Sus scrofa non-specific serine/threonine protein kinase (SLK) [A0A287APG0]

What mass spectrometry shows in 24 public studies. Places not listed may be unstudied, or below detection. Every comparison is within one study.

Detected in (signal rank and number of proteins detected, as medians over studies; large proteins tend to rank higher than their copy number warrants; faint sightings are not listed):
* endometrium	rank 480 of 5100 (1 study)
* ileal contents	rank 150 of 270 (1 study)
* anterior pituitary cells	rank 820 of 6400 (1 study)
* left ventricle	rank 930 of 5000 (1 study)
* pancreatic ductal organoids	rank 1300 of 8300 (1 study)
* right ventricle	rank 1000 of 5000 (1 study)
* caudate nucleus	rank 1100 of 5100 (1 study)
* cerebral cortex	rank 1100 of 4600 (1 study)
* left atrium	rank 1200 of 5200 (1 study)
* right atrium	rank 1300 of 5200 (1 study)
* pituitary gland	rank 1600 of 6400 (1 study)
* pancreas	rank 1600 of 6500 (2 studies, 1000 to 2300)
* oocytes	rank 910 of 1700 (1 study)
* lung lower lobe	rank 1400 of 3200 (1 study)
* granulosa cells	rank 1700 of 4300 (1 study)
* lung upper lobe	rank 1600 of 2900 (1 study)
* airway leukocytes	rank 1500 of 2400 (1 study)
* lung	rank 2100 of 4600 (1 study)
* kidney	rank 1800 of 3300 (1 study)
* lung	rank 2000 of 4200 (2 studies, 1600 to 2500)
* IPEC-J2 cells (Sus scrofa with Salmonella enterica)	rank 1400 of 2100 (1 study)
* longissimus dorsi muscle	rank 2400 of 5100 (1 study)
* cecum	rank 2000 of 3500 (1 study)
* heart left ventricle	rank 2100 of 3500 (1 study)
* stomach pylorus	rank 1900 of 3000 (1 study)
* liver	rank 2800 of 5600 (1 study)
* skeletal muscle	rank 2000 of 3000 (1 study)

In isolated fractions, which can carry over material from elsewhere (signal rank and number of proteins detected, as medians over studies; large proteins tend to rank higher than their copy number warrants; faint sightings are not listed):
* seminal plasma, extracellular vesicles	rank 370 of 1700 (2 studies, 340 to 400)

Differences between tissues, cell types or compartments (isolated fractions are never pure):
* jejunum vs proximal colon, in gastrointestinal mucus of adult pig: 1.3× lower (n=3)